## DG 32:1

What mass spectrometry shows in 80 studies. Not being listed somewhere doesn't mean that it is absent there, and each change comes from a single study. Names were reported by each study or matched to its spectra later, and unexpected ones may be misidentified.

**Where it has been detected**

  blood plasma (Homo sapiens); 18 studies
  liver (Mus musculus); 9 studies
  blood serum (Homo sapiens); 5 studies
  blood plasma (Mus musculus); 5 studies
  head (Drosophila melanogaster); 3 studies
  feces (Homo sapiens); 3 studies
  sciatic nerve (Mus musculus); 3 studies
  Huh-7 Lok cells (Homo sapiens); 2 studies
  subcutaneous adipose tissue (Homo sapiens); 2 studies
  kidney (Mus musculus); 2 studies
  skeletal muscle (Mus musculus); 2 studies
  basal ganglia (Mus musculus); 2 studies
  cerebellum (Mus musculus); 2 studies
  cerebral cortex (Mus musculus); 2 studies
  hippocampus (Mus musculus); 2 studies
  hypothalamus (Mus musculus); 2 studies
  medulla (Mus musculus); 2 studies
  midbrain (Mus musculus); 2 studies
  olfactory bulb (Mus musculus); 2 studies
  pons (Mus musculus); 2 studies
  thalamus (Mus musculus); 2 studies
  lung airways (Mus musculus); 2 studies
  blood plasma (Rattus norvegicus); 2 studies
  liver (Rattus norvegicus); 2 studies
  feces (microbial community with Homo sapiens); 2 studies
  eggs (Aedes albopictus); 1 study
  Huh7 cells (Homo sapiens); 1 study
  GSC 8-11 cells (Homo sapiens); 1 study
  pancreatic cyst fluid (Homo sapiens); 1 study
  skeletal muscle (Homo sapiens); 1 study
  muscle (Homo sapiens); 1 study
  liver (Homo sapiens); 1 study
  K562 cells (Homo sapiens); 1 study
  visceral adipose tissue (Homo sapiens); 1 study
  prostate (Homo sapiens); 1 study
  22Rv1 cells (Homo sapiens); 1 study
  hepatocytes (Homo sapiens); 1 study
  HEK293T cells (Homo sapiens); 1 study
  thyroid (Homo sapiens); 1 study
  aortic valve (Homo sapiens); 1 study
  frontal cortex (Homo sapiens); 1 study
  Hep3B cells (Homo sapiens); 1 study
  glioblastoma stem cells (Homo sapiens); 1 study
  retina (Mus musculus); 1 study
  dorsal root ganglion (Mus musculus); 1 study
  macrophages (Mus musculus); 1 study
  epididymal adipose tissue (Mus musculus); 1 study
  cecum (Mus musculus); 1 study
  cecum (Mus musculus with Bacteroides thetaiotaomicron); 1 study
  ear skin (Mus musculus); 1 study
  blood serum (Mus musculus); 1 study
  heart (Mus musculus); 1 study
  feces (Mus musculus); 1 study
  CD4+ T cells (Mus musculus); 1 study
  portal vein plasma (Mus musculus); 1 study
  cecal contents (Mus musculus); 1 study
  supraspinatus muscle (Rattus norvegicus); 1 study
  distal colon (Rattus norvegicus); 1 study
  colon (Rattus norvegicus); 1 study
  intestinal neoplasm (Rattus norvegicus); 1 study
  hippocampus (Rattus norvegicus); 1 study
  gastrocnemius muscle (Rattus norvegicus); 1 study
  heart (Rattus norvegicus); 1 study
  kidney (Rattus norvegicus); 1 study
  lung (Rattus norvegicus); 1 study
  brown adipose tissue (Rattus norvegicus); 1 study
  white adipose tissue (Rattus norvegicus); 1 study

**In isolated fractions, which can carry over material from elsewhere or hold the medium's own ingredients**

  corpus luteum, lipid droplets (Bos taurus); 1 study
  frontal cortex, extracellular vesicles (Homo sapiens); 1 study
  cultured cells, culture medium (Veillonella parvula); 1 study

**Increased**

  tricuspid aortic valve tissue from female patients with fibro-calcific aortic valve disease | calcific vs mildly diseased section | 2.2x (n=6)
  bicuspid aortic valve tissue from male patients with fibro-calcific aortic valve disease | calcific vs mildly diseased section | 4.7x (n=4)
  plasma of 129S6/SvEvTac mice from Taconic Farms | high-fat diet with placebo vs chow diet | 2.9x (n=4)
  blood plasma of rats fed a high-fat diet | after meal vs before meal, high-fat diet | 3.7x (n=10)
  Veillonella parvula cells grown anaerobically in SK medium | lactate plus nitrate vs nitrate alone | 2.4x (n=3)
  dorsal root ganglia of male C57BL/6 mice | high-fat diet vs control diet, at 24 weeks | 1.8x (n=10)
  stool of healthy adult volunteers | exclusive enteral nutrition diet vs omnivore diet | 1.6x (n=10)
  microdissected lung airways of adult male BALB/c mice | ozone vs filtered air, saline-sensitized | 1.6x (n=8)
  sciatic nerve of mice | db/db diabetic vs db/m control | 1.6x (n=10)

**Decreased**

  plasma of obese postmenopausal breast cancer survivors on the Ornish diet weight-loss program | 6 months vs baseline on the Ornish diet | 2.3x (n=10)
  blood plasma of rats fed a high-fat diet vs blood plasma of rats fed a low-fat control diet | high-fat diet vs low-fat control diet, before meal | 2x (n=10)
  serum of adult mice | fasted vs fed in TgL mice after tamoxifen | 4.4x (n=4)
  dorsal root ganglia of male C57BL/6 mice | diet reversal to 10% fat vs continued high-fat diet, at 24 weeks | 2.4x (n=10)
  heart of 75-day-old mice | high fat diet vs control diet, in CHCHD10 S55L heterozygous mice | 1.6x (n=8)
  human K562 cells | 1000 nM methotrexate (24 h) vs vehicle | 4.9x (n=10)
  liver of male C57BL/6J mice | aged (112 weeks) vs young (8 weeks) | 2.7x (n=5)
  liver of adult male C57BL/6JRcc mice | high-fat diet vs control diet after lactation, control diet from mother and during lactation | 2.2x (n=3)
  liver of Ldlr-/- mice | myriocin vs no myriocin, both on trans-fatty-acid high-fat diet | 3x (n=10)
  left supraspinatus muscle of rats | 10 days after rotator cuff tear vs before tear | 1.7x (n=5)